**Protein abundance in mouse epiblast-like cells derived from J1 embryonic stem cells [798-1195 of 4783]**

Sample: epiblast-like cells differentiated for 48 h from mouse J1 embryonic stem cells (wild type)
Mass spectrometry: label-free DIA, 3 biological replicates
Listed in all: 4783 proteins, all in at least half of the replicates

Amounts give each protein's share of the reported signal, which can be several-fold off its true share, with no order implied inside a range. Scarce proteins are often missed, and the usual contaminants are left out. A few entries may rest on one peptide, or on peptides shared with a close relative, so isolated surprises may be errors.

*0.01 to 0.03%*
Aacs (Acetoacetyl-CoA synthetase)
Aatf (Protein AATF)
Abracl (Costars family protein ABRACL)
Acat2 (Acetyl-CoA acetyltransferase, cytosolic)
Acsl4 (Long-chain-fatty-acid--CoA ligase 4)
Actn1 (Alpha-actinin-1)
Actr2 (Actin-related protein 2)
Adsl (Adenylosuccinate lyase)
Aen (Apoptosis-enhancing nuclease)
Ahctf1 (Protein ELYS)
Aldh18a1 (Delta-1-pyrroline-5-carboxylate synthase)
Anxa11 (Annexin A11)
Anxa6 (Annexin)
Anxa7 (Annexin A7)
Ap2b1 (AP-2 complex subunit beta)
Ap2m1 (AP-2 complex subunit mu)
Aqr (RNA helicase aquarius)
Arf1 (ADP-ribosylation factor 1)
Arid1a (AT-rich interactive domain-containing protein 1A)
Ash2l (Set1/Ash2 histone methyltransferase complex subunit ASH2)
Ass1 (Argininosuccinate synthase)
Atad1 (Outer mitochondrial transmembrane helix translocase)
Atp8b5 (Phospholipid-transporting ATPase FetA)
Blvrb (Flavin reductase (NADPH))
Brix1 (Ribosome biogenesis protein BRX1 homolog)
Bsg (Basigin)
Btf3l4 (Transcription factor BTF3 homolog 4)
Bysl (Bystin)
Bzw2 (eIF5-mimic protein 1)
C1galt1c1 (C1GALT1-specific chaperone 1)
Ca2 (Carbonic anhydrase 2)
Cad (Multifunctional protein CAD)
Calu (Calumenin)
Capza1 (F-actin-capping protein subunit alpha-1)
Capza2 (F-actin-capping protein subunit alpha-2)
Carhsp1 (Calcium-regulated heat stable protein 1)
Casp3 (Caspase-3)
Cbr1 (Carbonyl reductase [NADPH] 1)
Ccar1 (Cell division cycle and apoptosis regulator protein 1)
Ccdc124 (Coiled-coil domain-containing protein 124)
Cdc42 (Cell division control protein 42 homolog)
Cdk2 (Cyclin-dependent kinase 2)
Chuk (Inhibitor of nuclear factor kappa-B kinase subunit alpha)
Cit (Citron Rho-interacting kinase)
Ckb (Creatine kinase B-type)
Clic1 (Chloride intracellular channel protein 1)
Clpp (ATP-dependent Clp protease proteolytic subunit, mitochondrial)
Cmpk1 (UMP-CMP kinase)
Cndp2 (Cytosolic non-specific dipeptidase)
Coa3 (Cytochrome c oxidase assembly factor 3 homolog, mitochondrial)
Copb1 (Coatomer subunit beta)
Copb2 (Coatomer subunit beta')
Cops2 (COP9 signalosome complex subunit 2)
Cops8 (COP9 signalosome complex subunit 8)
Copz1 (Coatomer subunit zeta-1)
Cox5b (Cytochrome c oxidase subunit 5B, mitochondrial)
Crip2 (Cysteine-rich protein 2)
Cs (Citrate synthase, mitochondrial)
Cse1l (Exportin-2)
Csnk2a1 (Casein kinase II subunit alpha)
Csrp2 (Cysteine and glycine-rich protein 2)
Cstb (Cystatin-B)
Cstf2 (Cleavage stimulation factor subunit 2)
Cstf3 (Cleavage stimulation factor subunit 3)
Ctbp2 (C-terminal-binding protein 2)
Ctnnb1 (Catenin beta-1)
Ctnnbl1 (Beta-catenin-like protein 1)
Ctnnd1 (Catenin delta-1)
Cyb5r3 (NADH-cytochrome b5 reductase 3)
Cyc1 (Cytochrome c1, heme protein, mitochondrial)
Dbnl (Drebrin-like protein)
Dctpp1 (dCTP pyrophosphatase 1)
Ddost (Dolichyl-diphosphooligosaccharide--protein glycosyltransferase 48 kDa subunit)
Ddx17 (RNA helicase)
Ddx19a (ATP-dependent RNA helicase DDX19A)
Ddx42 (ATP-dependent RNA helicase DDX42)
Degs1 (Sphingolipid delta(4)-desaturase DES1)
Dlat (Dihydrolipoyllysine-residue acetyltransferase component of pyruvate dehydrogenase complex, mitochondrial)
Dmxl1 (DmX-like protein 1)
Dnajc7 (DnaJ homolog subfamily C member 7)
Dnajc9 (DnaJ homolog subfamily C member 9)
Dnmt1 (DNA (cytosine-5)-methyltransferase 1)
Dnttip2 (Deoxynucleotidyltransferase terminal-interacting protein 2)
Dpp3 (Dipeptidyl peptidase 3)
Dtymk (Thymidylate kinase)
Dync1h1 (Cytoplasmic dynein 1 heavy chain 1)
Dynll2 (Dynein light chain 2, cytoplasmic)
Dynlrb1 (Dynein light chain roadblock-type 1)
Echs1 (Enoyl-CoA hydratase, mitochondrial)
Edc4 (Enhancer of mRNA-decapping protein 4)
Eif1 (Eukaryotic translation initiation factor 1)
Eif1a (Eukaryotic translation initiation factor 1A)
Eif2b1 (Translation initiation factor eIF2B subunit alpha)
Eif3f (Eukaryotic translation initiation factor 3 subunit F)
Eif5b (Eukaryotic translation initiation factor 5B)
Eif6 (Eukaryotic translation initiation factor 6)
Emb (Embigin)
Emc8 (ER membrane protein complex subunit 8)
Eny2 (Transcription and mRNA export factor ENY2)
Epb41l2 (Epb4.1l2 protein)
Erh (Enhancer of rudimentary homolog)
Etfa (Electron transfer flavoprotein subunit alpha, mitochondrial)
Etfb (Electron transfer flavoprotein subunit beta)
Exosc9 (Exosome complex component RRP45)
Fabp5 (Fatty acid-binding protein 5)
Fam169a (Soluble lamin-associated protein of 75 kDa)
Farsa (Phenylalanine--tRNA ligase alpha subunit)
Fbh1 (F-box DNA helicase 1)
Fbxw9 (F-box/WD repeat-containing protein 9)
Fip1l1 (Pre-mRNA 3'-end-processing factor FIP1)
Fkbp8 (Peptidyl-prolyl cis-trans isomerase FKBP8)
Flnb (Filamin-B)
Ftsj3 (pre-rRNA 2'-O-ribose RNA methyltransferase FTSJ3)
Fubp3 (Far upstream element (FUSE) binding protein 3)
Fxr1 (RNA-binding protein FXR1)
Gar1 (H/ACA ribonucleoprotein complex subunit 1)
Gatad2a (Transcriptional repressor p66 alpha)
Gcn1 (Stalled ribosome sensor GCN1)
Gfm1 (Elongation factor G, mitochondrial)
Gga2 (ADP-ribosylation factor-binding protein GGA2)
Gldc (Glycine dehydrogenase (decarboxylating), mitochondrial)
Glrx (Glutaredoxin-1)
Glul (Glutamine synthetase)
Gnpda1 (Glucosamine-6-phosphate deaminase 1)
Golga2 (Golgin subfamily A member 2)
Gps1 (COP9 signalosome complex subunit 1)
Gpx1 (Glutathione peroxidase 1)
Grhpr (Glyoxylate reductase/hydroxypyruvate reductase)
Grwd1 (Glutamate-rich WD repeat-containing protein 1)
Gstm1 (Glutathione S-transferase Mu 1)
Gstm2 (Glutathione S-transferase Mu 2)
Gsto1 (Glutathione S-transferase omega-1)
Gtf2f2 (General transcription factor IIF subunit 2)
Gtf2i (General transcription factor II-I)
Gtpbp4 (GTP-binding protein 4)
H1-6 (Histone H1t)
H2bc1 (Histone H2B type 1-A)
H2bc26/H2bu2 (Histone H2B type 3-B)
H3c1 (Histone H3.1)
Hadh (Hydroxyacyl-coenzyme A dehydrogenase, mitochondrial)
Hadha (Trifunctional enzyme subunit alpha, mitochondrial)
Hars1 (Histidine--tRNA ligase, cytoplasmic)
Hdlbp (Vigilin)
Heatr1 (HEAT repeat-containing protein 1)
Hint1 (Adenosine 5'-monophosphoramidase HINT1)
Hnrnpa0 (Heterogeneous nuclear ribonucleoprotein A0)
Hnrnpdl (Heterogeneous nuclear ribonucleoprotein D-like)
Hnrnpll (Heterogeneous nuclear ribonucleoprotein L-like)
Hnrnpr (Heterogeneous nuclear ribonucleoprotein Q)
Hsd17b10 (3-hydroxyacyl-CoA dehydrogenase type-2)
Hspa14 (Heat shock 70 kDa protein 14)
Huwe1 (E3 ubiquitin-protein ligase HUWE1)
Hyou1 (Hypoxia up-regulated protein 1)
Idh1 (Isocitrate dehydrogenase [NADP] cytoplasmic)
Idh3a (Isocitrate dehydrogenase [NAD] subunit alpha, mitochondrial)
Idh3g (Isocitrate dehydrogenase [NAD] subunit gamma 1, mitochondrial)
Ik (Protein Red)
Impa1 (Inositol monophosphatase 1)
Impact (Protein IMPACT)
Ipo7 (Importin-7)
Iqgap2 (Ras GTPase-activating-like protein IQGAP2)
Itpa (Inosine triphosphate pyrophosphatase)
Kif2c (Kinesin-like protein KIF2C)
Krr1 (KRR1 small subunit processome component homolog)
Lage3 (EKC/KEOPS complex subunit Lage3)
Lrrc47 (Leucine-rich repeat-containing protein 47)
LRWD1 (Leucine-rich repeat and WD repeat-containing protein 1)
Lsm2 (U6 snRNA-associated Sm-like protein LSm2)
Lsm6 (U6 snRNA-associated Sm-like protein LSm6)
Lsm7 (U6 snRNA-associated Sm-like protein LSm7)
Lsm8 (U6 snRNA-associated Sm-like protein LSm8)
M6pr (Cation-dependent mannose-6-phosphate receptor)
Map1lc3b (Microtubule-associated protein 1 light chain 3 beta)
Map4 (Microtubule-associated protein 4)
Map4k3 (Mitogen-activated protein kinase kinase kinase kinase 3)
Marcksl1 (MARCKS-related protein)
Mdn1 (Midasin)
Miip (Migration and invasion-inhibitory protein)
Morc2a (ATPase MORC2A)
Mphosph10 (U3 small nucleolar ribonucleoprotein protein MPP10)
Mpp7 (MAGUK p55 subfamily member 7)
Mroh3 (Maestro heat-like repeat family member 3)
Msto1 (Protein misato homolog 1)
Mta1 (Metastasis associated 1)
Mta2 (Metastasis-associated protein MTA2)
Mtpap (Poly(A) RNA polymerase, mitochondrial)
Mtpn (Myotrophin)
Mtrex (Exosome RNA helicase MTR4)
Myh10 (Myosin-10)
Myl12b (Myosin regulatory light chain 12B)
Naf1 (H/ACA ribonucleoprotein complex non-core subunit NAF1)
Napa (Alpha-soluble NSF attachment protein)
Nat10 (RNA cytidine acetyltransferase)
Naxe (NAD(P)H-hydrate epimerase)
Ndufab1 (Acyl carrier protein, mitochondrial)
Ndufb11 (NADH dehydrogenase [ubiquinone] 1 beta subcomplex subunit 11, mitochondrial)
Nfyb (Nuclear transcription factor Y subunit beta)
Nherf1 (Na(+)/H(+) exchange regulatory cofactor NHE-RF1)
Nhp2 (H/ACA ribonucleoprotein complex subunit 2)
Nifk (MKI67 FHA domain-interacting nucleolar phosphoprotein)
Nip7 (60S ribosome subunit biogenesis protein NIP7 homolog)
Nipsnap1 (Protein NipSnap homolog 1)
Nmt1 (Glycylpeptide N-tetradecanoyltransferase 1)
Nob1 (RNA-binding protein NOB1)
Nop53 (Ribosome biogenesis protein NOP53)
Npepps (Puromycin-sensitive aminopeptidase)
Npm3 (Nucleoplasmin-3)
Nqo1 (NAD(P)H dehydrogenase [quinone] 1)
Nsf (Vesicle-fusing ATPase)
Numa1 (Nuclear mitotic apparatus protein 1)
Nup50 (Nuclear pore complex protein Nup50)
Nup54 (Nuclear pore complex protein Nup54)
Nxf1 (Nuclear RNA export factor 1)
Oat (Ornithine aminotransferase, mitochondrial)
Oxsr1 (Serine/threonine-protein kinase OSR1)
Paf1 (RNA polymerase II-associated factor 1 homolog)
Pafah1b1 (Platelet-activating factor acetylhydrolase IB subunit beta)
Pafah1b3 (Platelet-activating factor acetylhydrolase IB subunit alpha1)
Pcnp (PEST proteolytic signal-containing nuclear protein)
Pdap1 (28 kDa heat- and acid-stable phosphoprotein)
Pdcd6ip (Programmed cell death 6-interacting protein)
Pea15 (Astrocytic phosphoprotein PEA-15)
Pfdn4 (Prefoldin subunit 4)
Phf5a (PHD finger-like domain-containing protein 5A)
Pi4ka (Phosphatidylinositol 4-kinase alpha)
Picalm (Phosphatidylinositol-binding clathrin assembly protein)
Plcg2 (1-phosphatidylinositol 4,5-bisphosphate phosphodiesterase gamma-2)
Pmvk (Phosphomevalonate kinase)
Pno1 (RNA-binding protein PNO1)
Pola1 (DNA polymerase alpha catalytic subunit)
Polr1h (DNA-directed RNA polymerase I subunit RPA12)
Polr2a (DNA-directed RNA polymerase II subunit RPB1)
Polr2b (DNA-directed RNA polymerase II subunit RPB2)
Polr2e (DNA-directed RNA polymerases I, II, and III subunit RPABC1)
Polr2l (DNA-directed RNA polymerases I, II, and III subunit RPABC5)
Pou5f1 (POU domain, class 5, transcription factor 1)
Ppat (Amidophosphoribosyltransferase)
Ppih (Peptidyl-prolyl cis-trans isomerase H)
Ppp1cc (Serine/threonine-protein phosphatase PP1-gamma catalytic subunit)
Ppp1r8 (Nuclear inhibitor of protein phosphatase 1)
Ppp2ca (Serine/threonine-protein phosphatase 2A catalytic subunit alpha isoform)
Ppp2r1b (Serine/threonine-protein phosphatase 2A 65 kDa regulatory subunit A beta isoform)
Ppp2r2a (Serine/threonine-protein phosphatase 2A 55 kDa regulatory subunit B alpha isoform)
Ppp4c (Serine/threonine-protein phosphatase 4 catalytic subunit)
Ppp6r3 (Serine/threonine-protein phosphatase 6 regulatory subunit 3)
Pqbp1 (Polyglutamine-binding protein 1)
Prap1 (Proline-rich acidic protein 1)
Prdx5 (Peroxiredoxin-5, mitochondrial)
Prmt1 (Protein arginine N-methyltransferase 1)
Prmt5 (Protein arginine N-methyltransferase 5)
Prpf4 (U4/U6 small nuclear ribonucleoprotein Prp4)
Prpf8 (Pre-mRNA-processing-splicing factor 8)
Prps1 (Ribose-phosphate pyrophosphokinase 1)
Prpsap1 (Phosphoribosyl pyrophosphate synthase-associated protein 1)
Prrc2c (Protein PRRC2C)
Psmb2 (Proteasome subunit beta type-2)
Psmb3 (Proteasome subunit beta type-3)
Psmb5 (Proteasome subunit beta type-5)
Psmb7 (Proteasome subunit beta type-7)
Psmc4 (26S proteasome regulatory subunit 6B)
Psmd2 (26S proteasome non-ATPase regulatory subunit 2)
Psmd3 (26S proteasome non-ATPase regulatory subunit 3)
Psmd7 (26S proteasome non-ATPase regulatory subunit 7)
Psme2 (Proteasome activator complex subunit 2)
Psme3 (Proteasome activator complex subunit 3)
Pspc1 (Paraspeckle component 1)
Psrc1 (Proline/serine-rich coiled-coil protein 1)
Puf60 (Poly(U)-binding-splicing factor PUF60)
Pum3 (Pumilio homolog 3)
Pycr2 (Pyrroline-5-carboxylate reductase 2)
Pym1 (Partner of Y14 and mago)
Qars1 (Glutamine--tRNA ligase)
Rab2a (Ras-related protein Rab-2A)
Rab5c (Ras-related protein Rab-5C)
Rad23a (UV excision repair protein RAD23 homolog A)
Ramac (RNA guanine-N7 methyltransferase activating subunit)
Ranbp2 (E3 SUMO-protein ligase RanBP2)
Ranbp3 (Ran-binding protein 3)
Raver1 (Ribonucleoprotein PTB-binding 1)
Rbm12 (RNA-binding protein 12)
Rbm17 (Splicing factor 45)
Rbm25 (RNA-binding protein 25)
Rbm26 (RNA-binding protein 26)
Rbm28 (RNA-binding protein 28)
Rbm5 (RNA-binding protein 5)
Rbpj (Recombining binding protein suppressor of hairless)
Rcc1 (Regulator of chromosome condensation)
Rcor2 (REST corepressor 2)
Rfc2 (Replication factor C subunit 2)
Rida (2-iminobutanoate/2-iminopropanoate deaminase)
Rif1 (Telomere-associated protein RIF1)
Rnh1 (Ribonuclease inhibitor)
Rnmt (mRNA cap guanine-N(7) methyltransferase)
Rpl7l1 (Large ribosomal subunit protein uL30-like 1)
Rrp1 (Ribosomal RNA processing protein 1 homolog A)
Rrp12 (RRP12-like protein)
Rsu1 (Ras suppressor protein 1)
Rtcb (RNA-splicing ligase RtcB homolog)
Rtl1 (Retrotransposon-like protein 1)
Sall4 (Sal-like protein 4)
Samhd1 (Deoxynucleoside triphosphate triphosphohydrolase SAMHD1)
Sar1a (small monomeric GTPase)
Sars1 (Serine--tRNA ligase, cytoplasmic)
Sbds (Ribosome maturation protein SBDS)
Sdha (Succinate dehydrogenase [ubiquinone] flavoprotein subunit, mitochondrial)
Sdhb (Succinate dehydrogenase [ubiquinone] iron-sulfur subunit, mitochondrial)
Septin11 (Septin-11)
Septin9 (Septin-9)
Serpinb6 (Serpin B6)
Sf1 (Splicing factor 1)
Sfn (14-3-3 protein sigma)
Sfr1 (Swi5-dependent recombination DNA repair protein 1 homolog)
Sin3a (Paired amphipathic helix protein Sin3a)
Slc25a13 (Electrogenic aspartate/glutamate antiporter SLC25A13, mitochondrial)
Slc25a3 (Solute carrier family 25 member 3)
Smarca5 (SWI/SNF-related matrix-associated actin-dependent regulator of chromatin subfamily A member 5)
Smarcd1 (SWI/SNF-related matrix-associated actin-dependent regulator of chromatin subfamily D member 1)
Smc1a (Structural maintenance of chromosomes protein 1A)
Smc2 (Structural maintenance of chromosomes protein 2)
Smc4 (Structural maintenance of chromosomes protein 4)
Snrpb2 (U2 small nuclear ribonucleoprotein B'')
Snrpc (U1 small nuclear ribonucleoprotein C)
Snrpe (Small nuclear ribonucleoprotein E)
Snrpg (Small nuclear ribonucleoprotein G)
Snw1 (SNW domain-containing protein 1)
Snx1 (Sorting nexin-1)
Snx2 (Sorting nexin-2)
Snx3
Snx5 (Sorting nexin-5)
Son (Son DNA binding protein)
Sptbn1 (Spectrin beta chain, non-erythrocytic 1)
Sptlc2 (Serine palmitoyltransferase 2)
Srp14 (Signal recognition particle 14 kDa protein)
Srp68 (Signal recognition particle subunit SRP68)
Srrm2 (Serine/arginine repetitive matrix protein 2)
Stat2 (Signal transducer and activator of transcription 2)
Supt5h (Transcription elongation factor SPT5)
Tagln2 (Transgelin-2)
Tbcb (Tubulin-folding cofactor B)
Tbl3 (Transducin beta-like protein 3)
Tcerg1 (Transcription elongation regulator 1)
Tcof1 (Treacle protein)
Tdp2 (Tyrosyl-DNA phosphodiesterase 2)
Tecr (Very-long-chain enoyl-CoA reductase)
Tfrc (Transferrin receptor protein 1)
Thrap3 (Thyroid hormone receptor-associated protein 3)
Thumpd1 (THUMP domain-containing protein 1)
Tial1 (Nucleolysin TIAR)
Timm13 (Mitochondrial import inner membrane translocase subunit Tim13)
Tjp2 (Tight junction protein 2)
Tln1 (Talin-1)
Tma7 (Translation machinery-associated protein 7)
Tmco1 (Calcium load-activated calcium channel)
Tomm40 (Mitochondrial import receptor subunit TOM40 homolog)
Tomm5 (Mitochondrial import receptor subunit TOM5 homolog)
Top1 (DNA topoisomerase 1)
Tra2a (Transformer-2 protein homolog alpha)
Trap1 (Heat shock protein 75 kDa, mitochondrial)
Trappc8 (Trafficking protein particle complex 8)
Trip12 (E3 ubiquitin-protein ligase TRIP12)
Trmt112 (Multifunctional methyltransferase subunit TRM112-like protein)
Ttn (Titin)
Tuba4a (Tubulin alpha-4A chain)
Twf1 (Twinfilin-1)
Txndc12 (Thioredoxin domain-containing protein 12)
Txndc9 (Thioredoxin domain-containing protein 9)
Ube2c (Ubiquitin-conjugating enzyme E2 C)
Ube2m (NEDD8-conjugating enzyme Ubc12)
Ubfd1 (Ubiquitin domain-containing protein UBFD1)
Ubl4a (Ubiquitin-like protein 4A)
Uchl1 (Ubiquitin carboxyl-terminal hydrolase isozyme L1)
Uchl3 (Ubiquitin carboxyl-terminal hydrolase isozyme L3)
Uckl1 (Uridine-cytidine kinase-like 1)
Uhrf1 (E3 ubiquitin-protein ligase UHRF1)
Umps (Uridine 5'-monophosphate synthase)
Uqcrfs1 (Cytochrome b-c1 complex subunit Rieske, mitochondrial)
Usp48 (Ubiquitin carboxyl-terminal hydrolase 48)
Utp14a (U3 small nucleolar RNA-associated protein 14 homolog A)
Utp18 (U3 small nucleolar RNA-associated protein 18 homolog)
Vamp3 (Vesicle-associated membrane protein 3)
Vat1 (Synaptic vesicle membrane protein VAT-1 homolog)
Vim (Vimentin)
Vps35 (Vacuolar protein sorting-associated protein 35)
Xpnpep1 (Xaa-Pro aminopeptidase 1)
Xpo1 (Exportin-1)
Xrcc6 (X-ray repair cross-complementing protein 6)
Xrn2 (5'-3' exoribonuclease 2)
Yif1b (Protein YIF1B)
Ythdf2 (YTH domain-containing family protein 2)
Zc3h15 (Zinc finger CCCH domain-containing protein 15)
Zcchc8 (Zinc finger CCHC domain-containing protein 8)
Zfr (Zinc finger RNA-binding protein)
Znf207 (BUB3-interacting and GLEBS motif-containing protein ZNF207)
Znf706 (Zinc finger protein 706)
Znrd2 (Protein ZNRD2)
Zpr1 (Zinc finger protein ZPR1)

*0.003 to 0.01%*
Actr1a (Alpha-centractin)
Chchd10 (Coiled-coil-helix-coiled-coil-helix domain containing 10)